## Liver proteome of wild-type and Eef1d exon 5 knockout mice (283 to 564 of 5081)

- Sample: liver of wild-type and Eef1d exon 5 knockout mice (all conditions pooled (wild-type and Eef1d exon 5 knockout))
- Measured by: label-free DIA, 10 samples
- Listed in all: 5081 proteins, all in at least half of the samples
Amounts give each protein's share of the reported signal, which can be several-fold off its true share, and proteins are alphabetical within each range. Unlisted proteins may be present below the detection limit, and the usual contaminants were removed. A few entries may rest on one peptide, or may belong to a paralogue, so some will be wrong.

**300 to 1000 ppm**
Alpha-aminoadipic semialdehyde synthase, mitochondrial (Aass); 3-ketoacyl-CoA thiolase A, peroxisomal (Acaa1a); 3-ketoacyl-CoA thiolase B, peroxisomal (Acaa1b); Very long-chain specific acyl-CoA dehydrogenase, mitochondrial (Acadvl); ATP-citrate synthase (Acly); Aconitate hydratase, mitochondrial (Aco2); Cytosolic acyl coenzyme A thioester hydrolase (Acot7); Long-chain-fatty-acid--CoA ligase 5 (Acsl5); Alpha-actinin-4 (Actn4); Actin-related protein 2 (Actr2); N-acyl-aromatic-L-amino acid amidohydrolase (carboxylate-forming) (Acy3); Alanine--glyoxylate aminotransferase (Agxt); Alanine--glyoxylate aminotransferase 2, mitochondrial (Agxt2); Apoptosis-inducing factor 1, mitochondrial (Aifm1); Aldo-keto reductase family 1 member C13 (Akr1c13); Aflatoxin B1 aldehyde reductase member 2 (Akr7a2); Delta-aminolevulinic acid dehydratase (Alad); Aldehyde dehydrogenase, cytosolic 1 (Aldh1a7); Aldehyde dehydrogenase X, mitochondrial (Aldh1b1); Aldehyde dehydrogenase family 3 member A2 (Aldh3a2); 4-trimethylaminobutyraldehyde dehydrogenase (Aldh9a1); Alpha-methylacyl-CoA racemase (Amacr); Apolipoprotein A-I (Apoa1); Apolipoprotein E (Apoe); Rho GDP-dissociation inhibitor 1 (Arhgdia).
Actin-related protein 2/3 complex subunit 4 (Arpc4); Aspartate dehydrogenase domain-containing protein (Aspdh); Sodium/potassium-transporting ATPase subunit alpha-1 (Atp1a1); ATP synthase F(0) complex subunit e, mitochondrial (Atp5me); ATP synthase F(0) complex subunit g, mitochondrial (Atp5mg); ATP synthase F(0) complex subunit k, mitochondrial (Atp5mk); ATP synthase peripheral stalk subunit b, mitochondrial (Atp5pb); 2-oxoisovalerate dehydrogenase subunit beta, mitochondrial (Bckdhb); Complement C3 (C3); Complement C4-B (C4b); Calnexin (Canx); Cystathionine beta-synthase (Cbs); T-complex protein 1 subunit delta (Cct4); T-complex protein 1 subunit theta (Cct8); Liver carboxylesterase 1 (Ces1); Acylcarnitine hydrolase (Ces2c); Pyrethroid hydrolase Ces2e (Ces2e); Choline dehydrogenase, mitochondrial (Chdh); CDGSH iron-sulfur domain-containing protein 1 (Cisd1); Clathrin heavy chain 1 (Cltc); Bifunctional coenzyme A synthase (Coasy); Coatomer subunit alpha (Copa); Coatomer subunit gamma-1 (Copg1); Cytochrome c oxidase subunit 6C (Cox6c); Carnitine O-palmitoyltransferase 2, mitochondrial (Cpt2).
Quinone oxidoreductase (Cryz); Citrate synthase, mitochondrial (Cs); Cathepsin B (Ctsb); Cathepsin D (Ctsd); Cytochrome c, somatic (Cycs); Cytochrome P450 1A2 (Cyp1a2); Cytochrome P450 2C44 (Cyp2c23); Cytochrome P450 2C40 (Cyp2c40); Cytochrome P450 2C70 (Cyp2c70); Cytochrome P450 2J5 (Cyp2j5); Cytochrome P450 4V2 (Cyp4v2); Cytochrome P450 7B1 (Cyp7b1); Lipoamide acyltransferase component of branched-chain alpha-keto acid dehydrogenase complex, mitochondrial (Dbt); Aromatic-L-amino-acid decarboxylase (Ddc); Trans-1,2-dihydrobenzene-1,2-diol dehydrogenase (Dhdh); Dehydrogenase/reductase SDR family member 4 (Dhrs4); Dihydrolipoyl dehydrogenase, mitochondrial (Dld); Dihydropyrimidine dehydrogenase [NADP(+)] (Dpyd); Destrin (Dstn); Delta(3,5)-Delta(2,4)-dienoyl-CoA isomerase, mitochondrial (Ech1); Enoyl-CoA hydratase domain-containing protein 2, mitochondrial (Echdc2); Elongation factor 1-beta (Eef1b); Elongation factor 1-delta (Eef1d); Elongation factor 1-gamma (Eef1g); Peroxisomal bifunctional enzyme (Ehhadh).
Eukaryotic translation initiation factor 5 (Eif5); Endoplasmic reticulum-Golgi intermediate compartment protein 1 (Ergic1); S-formylglutathione hydrolase (Esd); Ubiquitin-like FUBI-ribosomal protein eS30 fusion protein (Fau); rRNA 2'-O-methyltransferase fibrillarin (Fbl); Filamin-B (Flnb); Flavin-containing monooxygenase 1 (Fmo1); Frataxin, mitochondrial (Fxn); Neutral alpha-glucosidase AB (Ganab); 1,4-alpha-glucan-branching enzyme (Gbe1); Glutamate--cysteine ligase catalytic subunit (Gclc); Rab GDP dissociation inhibitor beta (Gdi2); Glycerate kinase (Glyctk); Glycine N-acyltransferase-like protein (Gm4952); Glucose-6-phosphate isomerase (Gpi); Alanine aminotransferase 2 (Gpt2); Glutathione S-transferase Mu 3 (Gstm3); Glutathione S-transferase omega-1 (Gsto1); Glutathione S-transferase theta-3 (Gstt3); L-gulonolactone oxidase (Gulo); Glycogen [starch] synthase, liver (Gys2); GDH/6PGL endoplasmic bifunctional protein (H6pd); Histidine ammonia-lyase (Hal); Haloacid dehalogenase-like hydrolase domain-containing protein 3 (Hdhd3); Vigilin (Hdlbp).
3-hydroxyisobutyrate dehydrogenase, mitochondrial (Hibadh); 3-hydroxyisobutyryl-CoA hydrolase, mitochondrial (Hibch); Hydroxymethylglutaryl-CoA lyase, mitochondrial (Hmgcl); Heterogeneous nuclear ribonucleoprotein K (Hnrnpk); 4-hydroxy-2-oxoglutarate aldolase, mitochondrial (Hoga1); 17-beta-hydroxysteroid dehydrogenase 13 (Hsd17b13); (3R)-3-hydroxyacyl-CoA dehydrogenase (Hsd17b8); NADPH-dependent 3-keto-steroid reductase Hsd3b5 (Hsd3b5); Hypoxia up-regulated protein 1 (Hyou1); Isocitrate dehydrogenase [NADP], mitochondrial (Idh2); Ras GTPase-activating-like protein IQGAP2 (Iqgap2); Isochorismatase domain-containing protein 2A (Isoc2a); Isovaleryl-CoA dehydrogenase, mitochondrial (Ivd); Glycine N-acyltransferase-like protein Keg1 (Keg1); Ketohexokinase (Khk); Protein lin-7 homolog C (Lin7c); Leucine-rich repeat-containing protein 59 (Lrrc59); Acyl-protein thioesterase 1 (Lypla1); Amine oxidase [flavin-containing] B (Maob); Methylmalonyl-CoA mutase, mitochondrial (Mmut); Mitochondrial carrier homolog 2 (Mtch2); C-1-tetrahydrofolate synthase, cytoplasmic (Mthfd1); Microsomal triglyceride transfer protein large subunit (Mttp); Nicotinate phosphoribosyltransferase (Naprt); N-acetyltransferase family 8 member 2 (Nat8f2).
Nucleolin (Ncl); NADH dehydrogenase [ubiquinone] 1 alpha subcomplex subunit 10, mitochondrial (Ndufa10); NADH dehydrogenase [ubiquinone] 1 alpha subcomplex subunit 2 (Ndufa2); NADH dehydrogenase [ubiquinone] 1 beta subcomplex subunit 6 (Ndufb6); NADH dehydrogenase [ubiquinone] 1 beta subcomplex subunit 8, mitochondrial (Ndufb8); NADH-ubiquinone oxidoreductase 75 kDa subunit, mitochondrial (Ndufs1); NADH dehydrogenase [ubiquinone] iron-sulfur protein 2, mitochondrial (Ndufs2); NADH dehydrogenase [ubiquinone] flavoprotein 1, mitochondrial (Ndufv1); Protein NipSnap homolog 1 (Nipsnap1); Nucleoside diphosphate kinase A (Nme1); Oligosaccharyltransferase complex subunit OSTC (Ostc); Proliferation-associated protein 2G4 (Pa2g4); Polyadenylate-binding protein 1 (Pabpc1); Platelet-activating factor acetylhydrolase IB subunit beta (Pafah1b1); Phenazine biosynthesis-like domain-containing protein 1 (Pbld1); Pterin-4-alpha-carbinolamine dehydratase (Pcbd1); Ethanolamine-phosphate cytidylyltransferase (Pcyt2); Pyruvate dehydrogenase E1 component subunit alpha, somatic form, mitochondrial (Pdha1); Protein disulfide-isomerase A6 (Pdia6); Profilin-1 (Pfn1); Phosphoglycerate mutase 1 (Pgam1); Phytanoyl-CoA dioxygenase, peroxisomal (Phyh); Peroxisomal sarcosine oxidase (Pipox); Pyruvate kinase PKLR (Pklr); Pyridoxine-5'-phosphate oxidase (Pnpo).
Serum paraoxonase/arylesterase 1 (Pon1); Peroxiredoxin-2 (Prdx2); Hydroxyproline dehydrogenase (Prodh2); Proteasome subunit alpha type-1 (Psma1); Proteasome subunit alpha type-4 (Psma4); Proteasome subunit alpha type-5 (Psma5); 26S proteasome regulatory subunit 4 (Psmc1); 26S proteasome non-ATPase regulatory subunit 4 (Psmd4); Parathymosin (Ptms); Ras-related protein Rab-7a (Rab7a); Radixin (Rdx); Large ribosomal subunit protein uL16 (Rpl10); Large ribosomal subunit protein uL1 (Rpl10a); Large ribosomal subunit protein uL22 (Rpl17); Large ribosomal subunit protein uL24 (Rpl26); Large ribosomal subunit protein eL36 (Rpl36); Large ribosomal subunit protein eL38 (Rpl38); Large ribosomal subunit protein uL6 (Rpl9); Dolichyl-diphosphooligosaccharide--protein glycosyltransferase subunit 1 (Rpn1); Dolichyl-diphosphooligosaccharide--protein glycosyltransferase subunit 2 (Rpn2); Small ribosomal subunit protein uS17 (Rps11); Small ribosomal subunit protein eS12 (Rps12); Small ribosomal subunit protein uS10 (Rps20); Small ribosomal subunit protein eS21 (Rps21); Small ribosomal subunit protein eS27-like (Rps27l).
Small ribosomal subunit protein eS28 (Rps28); Small ribosomal subunit protein eS1 (Rps3a); Small ribosomal subunit protein eS4 (Rps4x); Small ribosomal subunit protein eS7 (Rps7); Small ribosomal subunit protein eS8 (Rps8); Small ribosomal subunit protein uS2 (Rpsa); Reticulon-3 (Rtn3); Small COPII coat GTPase SAR1B (Sar1b); L-serine dehydratase/L-threonine deaminase (Sds); SEC14-like protein 4 (Sec14l4); Protein transport protein Sec31A (Sec31a); Protein transport protein Sec61 subunit beta (Sec61b); Serine hydroxymethyltransferase, cytosolic (Shmt1); Hepatic sodium/bile acid cotransporter (Slc10a1); Tricarboxylate transport protein, mitochondrial (Slc25a1); Mitochondrial dicarboxylate carrier (Slc25a10); Mitochondrial 2-oxoglutarate/malate carrier protein (Slc25a11); Mitochondrial ornithine transporter 1 (Slc25a15); Solute carrier family 2, facilitated glucose transporter member 2 (Slc2a2); Slc9a3r1; Small nuclear ribonucleoprotein E (Snrpe); Sorting nexin-7 (Snx7); Sepiapterin reductase (Spr); Signal recognition particle subunit SRP54 (Srp54); Translocon-associated protein subunit delta (Ssr4).
START domain-containing protein 10 (Stard10); Dolichyl-diphosphooligosaccharide--protein glycosyltransferase subunit STT3A (Stt3a); Succinate--CoA ligase [ADP-forming] subunit beta, mitochondrial (Sucla2); Sulfotransferase 1A1 (Sult1a1); Sulfotransferase 1 family member D1 (Sult1d1); Serotransferrin (Tf); Mitochondrial import inner membrane translocase subunit Tim13 (Timm13); Transketolase (Tkt); Talin-1 (Tln1); Tropomyosin alpha-3 chain (Tpm3); Thiopurine S-methyltransferase (Tpmt); Alpha-tocopherol transfer protein (Ttpa); Transthyretin (Ttr); Elongation factor Tu, mitochondrial (Tufm); UDP-glucose 6-dehydrogenase (Ugdh); UTP--glucose-1-phosphate uridylyltransferase (Ugp2); UDP-glucuronosyltransferase 1A6 (Ugt1a6); UDP-glucuronosyltransferase 2A3 (Ugt2a3); Cytochrome b-c1 complex subunit 7 (Uqcrb); Cytochrome b-c1 complex subunit 2, mitochondrial (Uqcrc2); Vesicle-associated membrane protein-associated protein A (Vapa); 14-3-3 protein zeta/delta (Ywhaz).

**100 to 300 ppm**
Kynurenine/alpha-aminoadipate aminotransferase, mitochondrial (Aadat); Acetyl-coenzyme A thioesterase (Acot12); Probable imidazolonepropionase (Amdhd1); Sarcoplasmic/endoplasmic reticulum calcium ATPase 2 (Atp2a2); Gamma-butyrobetaine dioxygenase (Bbox1); Serine hydrolase BPHL (Bphl); T-complex protein 1 subunit gamma (Cct3); Carboxylesterase 1F (Ces1f); Calcineurin B homologous protein 1 (Chp1); Carboxymethylenebutenolidase homolog (Cmbl); Ubiquinone biosynthesis monooxygenase COQ6, mitochondrial (Coq6); Cytochrome c oxidase subunit 7C, mitochondrial (Cox7c); Lanosterol 14-alpha demethylase (Cyp51a1); Peroxisomal 2,4-dienoyl-CoA reductase [(3E)-enoyl-CoA-producing] (Decr2); Dipeptidyl peptidase 4 (Dpp4); Dihydropyrimidinase (Dpys).
Enoyl-CoA hydratase domain-containing protein 3, mitochondrial (Echdc3); Persulfide dioxygenase ETHE1, mitochondrial (Ethe1); Peptidyl-prolyl cis-trans isomerase FKBP3 (Fkbp3); Glutamate--cysteine ligase regulatory subunit (Gclm); Glutathione S-transferase A4 (Gsta4); Glutathione S-transferase kappa 1 (Gstk1); 2-hydroxyacyl-CoA lyase 1 (Hacl1); Signal peptide peptidase (Hm13); 17-beta-hydroxysteroid dehydrogenase type 6 (Hsd17b6); Isocitrate dehydrogenase [NAD] subunit alpha, mitochondrial (Idh3a); Indoleamine 2,3-dioxygenase 2 (Ido2); MICOS complex subunit Mic60 (Immt); Lysosomal acid lipase/cholesteryl ester hydrolase (Lipa); NADP-dependent malic enzyme (Me1); Mettl7b; Mitochondrial pyruvate carrier 2 (Mpc2).
3-mercaptopyruvate sulfurtransferase (Mpst); Large ribosomal subunit protein bL12m (Mrpl12); Mitochondrial amidoxime-reducing component 1 (Mtarc1); NADH dehydrogenase [ubiquinone] 1 alpha subcomplex subunit 9, mitochondrial (Ndufa9); NADH dehydrogenase [ubiquinone] 1 beta subcomplex subunit 11, mitochondrial (Ndufb11); NADH dehydrogenase [ubiquinone] 1 beta subcomplex subunit 5, mitochondrial (Ndufb5); NADH dehydrogenase [ubiquinone] iron-sulfur protein 8, mitochondrial (Ndufs8); Omega-amidase NIT2 (Nit2); Protein disulfide-isomerase A4 (Pdia4); 6-phosphogluconolactonase (Pgls); Plectin (Plec); Plastin-3 (Pls3); Ras-related protein Rab-18 (Rab18); Large ribosomal subunit protein uL23 (Rpl23a); Large ribosomal subunit protein uL3 (Rpl3); Large ribosomal subunit protein uL2 (Rpl8).
Septin-9 (Septin9); Alpha-1-antitrypsin 1-4 (Serpina1d); Serine/arginine-rich splicing factor 3 (Srsf3); Serine/arginine-rich splicing factor 7 (Srsf7); Stress-induced-phosphoprotein 1 (Stip1); Very-long-chain enoyl-CoA reductase (Tecr); Transmembrane emp24 domain-containing protein 10 (Tmed10); Tetratricopeptide repeat protein 38 (Ttc38); UDP-glucuronosyltransferase 1A9 (Ugt1a9); Non-selective voltage-gated ion channel VDAC2 (Vdac2); Xanthine dehydrogenase/oxidase (Xdh); 14-3-3 protein gamma (Ywhag).